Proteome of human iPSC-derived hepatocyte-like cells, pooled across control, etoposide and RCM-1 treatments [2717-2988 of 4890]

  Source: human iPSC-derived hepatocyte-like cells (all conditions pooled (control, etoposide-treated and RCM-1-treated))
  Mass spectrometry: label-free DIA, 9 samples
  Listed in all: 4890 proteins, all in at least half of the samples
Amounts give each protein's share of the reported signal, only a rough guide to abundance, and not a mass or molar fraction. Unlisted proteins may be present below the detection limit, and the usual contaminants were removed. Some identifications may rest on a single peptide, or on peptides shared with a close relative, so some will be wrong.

rank,gene,protein id,name,share (ppm),detected in
2717,RAB3GAP1,Q15042,Rab3 GTPase-activating protein catalytic subunit,25,9/9
2718,UAP1,Q16222,UDP-N-acetylhexosamine pyrophosphorylase,25,9/9
2719,ARL5B,Q96KC2,ADP-ribosylation factor-like protein 5B,25,7/9
2720,SERPINI1,Q99574,Neuroserpin,25,9/9
2721,HTRA3,P83110,Serine protease HTRA3,25,7/9
2722,SPAST,Q9UBP0,Spastin,25,9/9
2723,NIT1,Q86X76,Deaminated glutathione amidase,25,9/9
2724,CD1D,P15813,Antigen-presenting glycoprotein CD1d,25,8/9
2725,CDK2,P24941,Cyclin-dependent kinase 2,25,9/9
2726,MRPL48,Q96GC5,Large ribosomal subunit protein mL48,25,8/9
2727,NAT10,Q9H0A0,RNA cytidine acetyltransferase,25,9/9
2728,SLC34A2,O95436,Sodium-dependent phosphate transport protein 2B,25,9/9
2729,CDC34,P49427,Ubiquitin-conjugating enzyme E2 R1,25,8/9
2730,RRP12,Q5JTH9,RRP12-like protein,25,9/9
2731,KIF13B,Q9NQT8,Kinesin-like protein KIF13B,25,9/9
2732,WBP2,Q969T9,WW domain-binding protein 2,25,8/9
2733,MRPL46,Q9H2W6,Large ribosomal subunit protein mL46,25,9/9
2734,HDGFL2,Q7Z4V5,Hepatoma-derived growth factor-related protein 2,25,9/9
2735,RDH13,Q8NBN7,Retinol dehydrogenase 13,25,9/9
2736,WDR11,Q9BZH6,WD repeat-containing protein 11,25,9/9
2737,SYNE1,Q8NF91,Nesprin-1,25,6/9
2738,POLR2G,P62487,DNA-directed RNA polymerase II subunit RPB7,25,9/9
2739,MYD88,Q99836,Myeloid differentiation primary response protein MyD88,25,9/9
2740,SLC1A4,P43007,Neutral amino acid transporter A,25,9/9
2741,VPS11,Q9H270,Vacuolar protein sorting-associated protein 11 homolog,25,9/9
2742,HCCS,P53701,Holocytochrome c-type synthase,25,9/9
2743,GSTZ1,O43708,Maleylacetoacetate isomerase,25,9/9
2744,NENF,Q9UMX5,Neudesin,25,9/9
2745,LUC7L2,Q9Y383,Putative RNA-binding protein Luc7-like 2,25,9/9
2746,PLAT,P00750,Tissue-type plasminogen activator,24,9/9
2747,PPP1R14A,Q96A00,Protein phosphatase 1 regulatory subunit 14A,24,9/9
2748,UBTF,P17480,Nucleolar transcription factor 1,24,9/9
2749,DAP3,P51398,Small ribosomal subunit protein mS29,24,9/9
2750,PTK2,Q05397,Focal adhesion kinase 1,24,9/9
2751,KDSR,Q06136,3-ketodihydrosphingosine reductase,24,9/9
2752,FUT8,Q9BYC5,"Alpha-(1,6)-fucosyltransferase",24,9/9
2753,PDGFRB,P09619,Platelet-derived growth factor receptor beta,24,9/9
2754,XRN2,Q9H0D6,5'-3' exoribonuclease 2,24,9/9
2755,PUM3,Q15397,Pumilio homolog 3,24,9/9
2756,ADRM1,Q16186,Proteasomal ubiquitin receptor ADRM1,24,9/9
2757,METAP2,P50579,Methionine aminopeptidase 2,24,9/9
2758,APOA2,P02652,Apolipoprotein A-II,24,9/9
2759,GLRX,P35754,Glutaredoxin-1,24,9/9
2760,EPS15,P42566,Epidermal growth factor receptor substrate 15,24,8/9
2761,CYP27A1,Q02318,"Sterol 26-hydroxylase, mitochondrial",24,9/9
2762,ISOC2,Q96AB3,Isochorismatase domain-containing protein 2,24,8/9
2763,PPOX,P50336,Protoporphyrinogen oxidase,24,9/9
2764,GADD45GIP1,Q8TAE8,Large ribosomal subunit protein mL64,24,9/9
2765,FBN2,P35556,Fibrillin-2,24,9/9
2766,NUBP2,Q9Y5Y2,Cytosolic Fe-S cluster assembly factor NUBP2,24,9/9
2767,SNRPF,P62306,Small nuclear ribonucleoprotein F,24,9/9
2768,GPC1,P35052,Glypican-1,24,9/9
2769,SMC3,Q9UQE7,Structural maintenance of chromosomes protein 3,24,9/9
2770,TBRG4,Q969Z0,FAST kinase domain-containing protein 4,24,9/9
2771,SNRPB2,P08579,U2 small nuclear ribonucleoprotein B'',24,9/9
2772,ARFGEF1,Q9Y6D6,Brefeldin A-inhibited guanine nucleotide-exchange protein 1,24,9/9
2773,CORO2A,Q92828,Coronin-2A,24,9/9
2774,HSPB8,Q9UJY1,Heat shock protein beta-8,24,9/9
2775,MRPL45,Q9BRJ2,Large ribosomal subunit protein mL45,24,6/9
2776,FNDC3A,Q9Y2H6,Fibronectin type-III domain-containing protein 3A,24,9/9
2777,OGA,O60502,Protein O-GlcNAcase,24,9/9
2778,DMD,P11532,Dystrophin,24,9/9
2779,GULP1,Q9UBP9,PTB domain-containing engulfment adapter protein 1,24,9/9
2780,MICAL1,Q8TDZ2,[F-actin]-monooxygenase MICAL1,24,9/9
2781,HSPA12A,O43301,Heat shock 70 kDa protein 12A,24,9/9
2782,ZFPL1,O95159,Zinc finger protein-like 1,24,7/9
2783,BRCC3,P46736,Lys-63-specific deubiquitinase BRCC36,24,9/9
2784,KIF1A,Q12756,Kinesin-like protein KIF1A,24,9/9
2785,MAK16,Q9BXY0,Protein MAK16 homolog,24,9/9
2786,UGT3A2,Q3SY77,UDP-glucuronosyltransferase 3A2,24,9/9
2787,CAP2,P40123,Adenylyl cyclase-associated protein 2,24,9/9
2788,TMX4,Q9H1E5,Thioredoxin-related transmembrane protein 4,24,9/9
2789,MRPS25,P82663,Small ribosomal subunit protein mS25,23,9/9
2790,POLR2A,P24928,DNA-directed RNA polymerase II subunit RPB1,23,9/9
2791,PAX2,Q02962,Paired box protein Pax-2,23,7/9
2792,MRPS5,P82675,Small ribosomal subunit protein uS5m,23,9/9
2793,NPM3,O75607,Nucleoplasmin-3,23,8/9
2794,HSD17B7,P56937,3-keto-steroid reductase/17-beta-hydroxysteroid dehydrogenase 7,23,9/9
2795,TRMT112,Q9UI30,Multifunctional methyltransferase subunit TRM112-like protein,23,9/9
2796,STK4,Q13043,Serine/threonine-protein kinase 4,23,9/9
2797,HNRNPLL,Q8WVV9,Heterogeneous nuclear ribonucleoprotein L-like,23,9/9
2798,BUD31,P41223,Protein BUD31 homolog,23,9/9
2799,GALNT7,Q86SF2,N-acetylgalactosaminyltransferase 7,23,9/9
2800,GOLGA4,Q13439,Golgin subfamily A member 4,23,9/9
2801,SMIM7,Q9BQ49,Small integral membrane protein 7,23,9/9
2802,ITPR3,Q14573,"Inositol 1,4,5-trisphosphate-gated calcium channel ITPR3",23,9/9
2803,CSTF3,Q12996,Cleavage stimulation factor subunit 3,23,9/9
2804,DERA,Q9Y315,Deoxyribose-phosphate aldolase,23,9/9
2805,PTGER2,P43116,Prostaglandin E2 receptor EP2 subtype,23,8/9
2806,ZNF207,O43670,BUB3-interacting and GLEBS motif-containing protein ZNF207,23,9/9
2807,MRPS31,Q92665,Small ribosomal subunit protein mS31,23,9/9
2808,PIGU,Q9H490,GPI-anchor transamidase component PIGU,23,9/9
2809,IFIT3,O14879,Interferon-induced protein with tetratricopeptide repeats 3,23,8/9
2810,SNW1,Q13573,SNW domain-containing protein 1,23,9/9
2811,LUC7L3,O95232,Luc7-like protein 3,23,9/9
2812,SYNE2,Q8WXH0,Nesprin-2,23,6/9
2813,SLC7A2,P52569,Cationic amino acid transporter 2,23,9/9
2814,FTH1,P02794,Ferritin heavy chain,23,9/9
2815,LHPP,Q9H008,Phospholysine phosphohistidine inorganic pyrophosphate phosphatase,23,9/9
2816,INPP5K,Q9BT40,Inositol polyphosphate 5-phosphatase K,23,9/9
2817,PMVK,Q15126,Phosphomevalonate kinase,23,9/9
2818,CERS6,Q6ZMG9,Ceramide synthase 6,23,8/9
2819,RBPMS,Q93062,RNA-binding protein with multiple splicing,23,9/9
2820,SLC26A6,Q9BXS9,Solute carrier family 26 member 6,23,8/9
2821,SLC25A12,O75746,"Electrogenic aspartate/glutamate antiporter SLC25A12, mitochondrial",23,9/9
2822,DGLUCY,Q7Z3D6,"D-glutamate cyclase, mitochondrial",23,9/9
2823,MPZL2,O60487,Myelin protein zero-like protein 2,23,8/9
2824,CFL2,Q9Y281,Cofilin-2,23,9/9
2825,TRNT1,Q96Q11,"CCA tRNA nucleotidyltransferase 1, mitochondrial",23,9/9
2826,MOB1B/MOB1A,Q7L9L4,MOB kinase activator 1B,23,9/9
2827,CYP20A1,Q6UW02,Cytochrome P450 20A1,23,9/9
2828,PPP6R2,O75170,Serine/threonine-protein phosphatase 6 regulatory subunit 2,23,9/9
2829,STK39,Q9UEW8,STE20/SPS1-related proline-alanine-rich protein kinase,23,9/9
2830,MRE11,P49959,Double-strand break repair protein MRE11,23,9/9
2831,TOR2A,Q5JU69,Torsin-2A,23,7/9
2832,SMPD4,Q9NXE4,Sphingomyelin phosphodiesterase 4,23,9/9
2833,PAK1,Q13153,Serine/threonine-protein kinase PAK 1,23,9/9
2834,HSD17B14,Q9BPX1,L-fucose dehydrogenase,23,9/9
2835,MYCBP,Q99417,c-Myc-binding protein,23,8/9
2836,MRPL3,P09001,Large ribosomal subunit protein uL3m,23,9/9
2837,GFPT2,O94808,Glutamine--fructose-6-phosphate aminotransferase [isomerizing] 2,23,9/9
2838,TEX264,Q9Y6I9,Testis-expressed protein 264,22,7/9
2839,SKIC2,Q15477,Superkiller complex protein 2,22,9/9
2840,IFIT1,P09914,Antiviral innate immune response effector IFIT1,22,7/9
2841,DPY19L1,Q2PZI1,Protein C-mannosyl-transferase DPY19L1,22,9/9
2842,CLIP1,P30622,CAP-Gly domain-containing linker protein 1,22,9/9
2843,CYB5RL,Q6IPT4,NADH-cytochrome b5 reductase-like,22,7/9
2844,NRDC,O43847,Nardilysin,22,9/9
2845,TMEM231,Q9H6L2,Transmembrane protein 231,22,8/9
2846,ABCF2,Q9UG63,ATP-binding cassette sub-family F member 2,22,8/9
2847,EMC10,Q5UCC4,ER membrane protein complex subunit 10,22,9/9
2848,STAT2,P52630,Signal transducer and activator of transcription 2,22,9/9
2849,IRGQ,Q8WZA9,Immunity-related GTPase family Q protein,22,9/9
2850,PRSS8,Q16651,Prostasin,22,9/9
2851,UBXN1,Q04323,UBX domain-containing protein 1,22,9/9
2852,ABCB7,O75027,"Iron-sulfur clusters transporter ABCB7, mitochondrial",22,8/9
2853,PDCD11,Q14690,Protein RRP5 homolog,22,9/9
2854,ALDH1L2,Q3SY69,Mitochondrial 10-formyltetrahydrofolate dehydrogenase,22,9/9
2855,NRP2,O60462,Neuropilin-2,22,9/9
2856,MRPL38,Q96DV4,Large ribosomal subunit protein mL38,22,9/9
2857,DFFA,O00273,DNA fragmentation factor subunit alpha,22,9/9
2858,CCDC22,O60826,Coiled-coil domain-containing protein 22,22,9/9
2859,USP39,Q53GS9,Ubiquitin carboxyl-terminal hydrolase 39,22,9/9
2860,MAN1B1,Q9UKM7,"Endoplasmic reticulum mannosyl-oligosaccharide 1,2-alpha-mannosidase",22,9/9
2861,SCAMP1,O15126,Secretory carrier-associated membrane protein 1,22,9/9
2862,OSGEP,Q9NPF4,tRNA N6-adenosine threonylcarbamoyltransferase,22,9/9
2863,SARS2,Q9NP81,"Serine--tRNA ligase, mitochondrial",22,9/9
2864,MON2,Q7Z3U7,Protein MON2 homolog,22,9/9
2865,HECTD1,Q9ULT8,E3 ubiquitin-protein ligase HECTD1,22,9/9
2866,CILP,O75339,Cartilage intermediate layer protein 1,22,7/9
2867,GNAI1,P63096,Guanine nucleotide-binding protein G(i) subunit alpha-1,22,9/9
2868,MRPL47,Q9HD33,Large ribosomal subunit protein uL29m,22,9/9
2869,ARIH1,Q9Y4X5,E3 ubiquitin-protein ligase ARIH1,22,9/9
2870,STK38,Q15208,Serine/threonine-protein kinase 38,22,9/9
2871,LGALSL,Q3ZCW2,Galectin-related protein,22,9/9
2872,GRSF1,Q12849,G-rich sequence factor 1,22,9/9
2873,SLC2A8,Q9NY64,"Solute carrier family 2, facilitated glucose transporter member 8",22,8/9
2874,HBG1,P69891,Hemoglobin subunit gamma-1,22,6/9
2875,LYPLAL1,Q5VWZ2,Lysophospholipase-like protein 1,22,9/9
2876,AASS,Q9UDR5,"Alpha-aminoadipic semialdehyde synthase, mitochondrial",22,9/9
2877,PPFIBP1,Q86W92,Liprin-beta-1,22,9/9
2878,ACTL6A,O96019,Actin-like protein 6A,22,9/9
2879,SC5D,O75845,Lathosterol oxidase,22,8/9
2880,TOMM20,Q15388,Mitochondrial import receptor subunit TOM20 homolog,22,9/9
2881,ARID3A,Q99856,AT-rich interactive domain-containing protein 3A,22,9/9
2882,PCDHGC4,Q9Y5F7,Protocadherin gamma-C4,22,8/9
2883,GOSR2,O14653,Golgi SNAP receptor complex member 2,22,9/9
2884,LMO7,Q8WWI1,LIM domain only protein 7,22,9/9
2885,SORBS3,O60504,Vinexin,22,9/9
2886,DRG2,P55039,Developmentally-regulated GTP-binding protein 2,22,9/9
2887,BNIP3,Q12983,BCL2/adenovirus E1B 19 kDa protein-interacting protein 3,22,7/9
2888,NOL9,Q5SY16,Polynucleotide 5'-hydroxyl-kinase NOL9,22,9/9
2889,DNM3,Q9UQ16,Dynamin-3,22,8/9
2890,STK10,O94804,Serine/threonine-protein kinase 10,22,9/9
2891,CD58,P19256,Lymphocyte function-associated antigen 3,22,9/9
2892,EPN3,Q9H201,Epsin-3,22,9/9
2893,PEF1,Q9UBV8,Peflin,22,9/9
2894,MRPL15,Q9P015,Large ribosomal subunit protein uL15m,22,9/9
2895,CPZ,Q66K79,Carboxypeptidase Z,22,9/9
2896,IGBP1,P78318,Immunoglobulin-binding protein 1,22,9/9
2897,MRPS11,P82912,Small ribosomal subunit protein uS11m,22,9/9
2898,TUSC3,Q13454,Dolichyl-diphosphooligosaccharide--protein glycosyltransferase subunit TUSC3,22,8/9
2899,LIN28A,Q9H9Z2,Protein lin-28 homolog A,22,9/9
2900,UBLCP1,Q8WVY7,Ubiquitin-like domain-containing CTD phosphatase 1,22,9/9
2901,TMX2,Q9Y320,Thioredoxin-related transmembrane protein 2,22,9/9
2902,VPS35L,Q7Z3J2,VPS35 endosomal protein-sorting factor-like,22,9/9
2903,ITFG1,Q8TB96,T-cell immunomodulatory protein,22,9/9
2904,NUP37,Q8NFH4,Nucleoporin Nup37,22,9/9
2905,HPCAL1,P37235,Hippocalcin-like protein 1,21,9/9
2906,MRPL39,Q9NYK5,Large ribosomal subunit protein mL39,21,9/9
2907,APIP,Q96GX9,Methylthioribulose-1-phosphate dehydratase,21,8/9
2908,GXYLT1,Q4G148,Glucoside xylosyltransferase 1,21,9/9
2909,ACOX2,Q99424,Peroxisomal acyl-coenzyme A oxidase 2,21,9/9
2910,STARD9,Q9P2P6,StAR-related lipid transfer protein 9,21,9/9
2911,MRPL21,Q7Z2W9,Large ribosomal subunit protein bL21m,21,9/9
2912,YY1,P25490,Transcriptional repressor protein YY1,21,9/9
2913,GAK,O14976,Cyclin-G-associated kinase,21,9/9
2914,MRPL37,Q9BZE1,Large ribosomal subunit protein mL37,21,9/9
2915,VPS33A,Q96AX1,Vacuolar protein sorting-associated protein 33A,21,9/9
2916,MAP4K4,O95819,Mitogen-activated protein kinase kinase kinase kinase 4,21,9/9
2917,MOSPD2,Q8NHP6,Motile sperm domain-containing protein 2,21,9/9
2918,UACA,Q9BZF9,Uveal autoantigen with coiled-coil domains and ankyrin repeats,21,9/9
2919,ACACA,Q13085,Acetyl-CoA carboxylase 1,21,9/9
2920,CLIC6,Q96NY7,Chloride intracellular channel protein 6,21,9/9
2921,PDZD11,Q5EBL8,PDZ domain-containing protein 11,21,7/9
2922,NOC3L,Q8WTT2,Nucleolar complex protein 3 homolog,21,9/9
2923,NUDCD1,Q96RS6,NudC domain-containing protein 1,21,9/9
2924,WASF2,Q9Y6W5,Actin-binding protein WASF2,21,9/9
2925,NUDT16L1,Q9BRJ7,Tudor-interacting repair regulator protein,21,9/9
2926,POLR2B,P30876,DNA-directed RNA polymerase II subunit RPB2,21,9/9
2927,UXS1,Q8NBZ7,UDP-glucuronic acid decarboxylase 1,21,9/9
2928,TSC22D2,O75157,TSC22 domain family protein 2,21,8/9
2929,SLC25A17,O43808,Peroxisomal membrane protein PMP34,21,9/9
2930,BRK1,Q8WUW1,Protein BRICK1,21,7/9
2931,RUFY1,Q96T51,RUN and FYVE domain-containing protein 1,21,9/9
2932,OPTN,Q96CV9,Optineurin,21,9/9
2933,FECH,P22830,"Ferrochelatase, mitochondrial",21,9/9
2934,SKIC3,Q6PGP7,Superkiller complex protein 3,21,9/9
2935,ASGR2,P07307,Asialoglycoprotein receptor 2,21,7/9
2936,SLC35B1,P78383,Solute carrier family 35 member B1,21,9/9
2937,VPS26B,Q4G0F5,Vacuolar protein sorting-associated protein 26B,21,9/9
2938,DDC,P20711,Aromatic-L-amino-acid decarboxylase,21,9/9
2939,BSCL2,Q96G97,Seipin,21,8/9
2940,MCCC1,Q96RQ3,"Methylcrotonoyl-CoA carboxylase subunit alpha, mitochondrial",21,9/9
2941,ZC3H15,Q8WU90,Zinc finger CCCH domain-containing protein 15,21,9/9
2942,SON,P18583,Protein SON,21,9/9
2943,FXR2,P51116,RNA-binding protein FXR2,21,9/9
2944,VPS18,Q9P253,Vacuolar protein sorting-associated protein 18 homolog,21,9/9
2945,SOD1,P00441,Superoxide dismutase [Cu-Zn],21,9/9
2946,TBC1D23,Q9NUY8,TBC1 domain family member 23,21,9/9
2947,MRPL41,Q8IXM3,Large ribosomal subunit protein mL41,21,9/9
2948,HEATR1,Q9H583,HEAT repeat-containing protein 1,21,9/9
2949,TAX1BP1,Q86VP1,Tax1-binding protein 1,21,9/9
2950,PTRHD1,Q6GMV3,Putative peptidyl-tRNA hydrolase PTRHD1,21,7/9
2951,ITGB6,P18564,Integrin beta-6,21,9/9
2952,ALG9,Q9H6U8,"Alpha-1,2-mannosyltransferase ALG9",21,9/9
2953,LSMEM1,Q8N8F7,Leucine-rich single-pass membrane protein 1,21,6/9
2954,LPCAT2,Q7L5N7,Lysophosphatidylcholine acyltransferase 2,21,9/9
2955,BTN2A1,Q7KYR7,Butyrophilin subfamily 2 member A1,21,9/9
2956,BCKDHB,P21953,"2-oxoisovalerate dehydrogenase subunit beta, mitochondrial",21,9/9
2957,ATP2C1,P98194,Calcium-transporting ATPase type 2C member 1,21,9/9
2958,DCAKD,Q8WVC6,Dephospho-CoA kinase domain-containing protein,21,9/9
2959,PRRC2C,Q9Y520,Protein PRRC2C,21,9/9
2960,SRPK1,Q96SB4,SRSF protein kinase 1,21,8/9
2961,AP1S3,Q96PC3,AP-1 complex subunit sigma-3,21,6/9
2962,DOLPP1,Q86YN1,Dolichyldiphosphatase 1,21,9/9
2963,NUP210,Q8TEM1,Nuclear pore membrane glycoprotein 210,21,9/9
2964,MRRF,Q96E11,"Ribosome-recycling factor, mitochondrial",21,9/9
2965,ABCF3,Q9NUQ8,ATP-binding cassette sub-family F member 3,21,9/9
2966,IBA57,Q5T440,"Iron-sulfur cluster assembly factor IBA57, mitochondrial",21,9/9
2967,TRAPPC2L,Q9UL33,Trafficking protein particle complex subunit 2-like protein,21,9/9
2968,TMEM65,Q6PI78,Transmembrane protein 65,21,9/9
2969,CHMP2A,O43633,Charged multivesicular body protein 2a,20,9/9
2970,UGGT2,Q9NYU1,UDP-glucose:glycoprotein glucosyltransferase 2,20,9/9
2971,CORO7,P57737,Coronin-7,20,9/9
2972,TACC1,O75410,Transforming acidic coiled-coil-containing protein 1,20,8/9
2973,GLYR1,Q49A26,Cytokine-like nuclear factor N-PAC,20,9/9
2974,TSG101,Q99816,Tumor susceptibility gene 101 protein,20,9/9
2975,SNF8,Q96H20,Vacuolar-sorting protein SNF8,20,8/9
2976,OGFR,Q9NZT2,Opioid growth factor receptor,20,9/9
2977,RPS6KA1,Q15418,Ribosomal protein S6 kinase alpha-1,20,9/9
2978,PTPN23,Q9H3S7,Tyrosine-protein phosphatase non-receptor type 23,20,9/9
2979,MRPL17,Q9NRX2,Large ribosomal subunit protein bL17m,20,9/9
2980,CELF2,O95319,CUGBP Elav-like family member 2,20,9/9
2981,LCMT1,Q9UIC8,Leucine carboxyl methyltransferase 1,20,9/9
2982,ATP11A,P98196,Phospholipid-transporting ATPase IH,20,9/9
2983,HOOK3,Q86VS8,Protein Hook homolog 3,20,9/9
2984,RNF121,Q9H920,E3 ubiquitin ligase RNF121,20,9/9
2985,SELENOF,O60613,Selenoprotein F,20,9/9
2986,ERH,P84090,Enhancer of rudimentary homolog,20,9/9
2987,COL15A1,P39059,Collagen alpha-1(XV) chain,20,9/9
2988,SSH3,Q8TE77,Protein phosphatase Slingshot homolog 3,20,9/9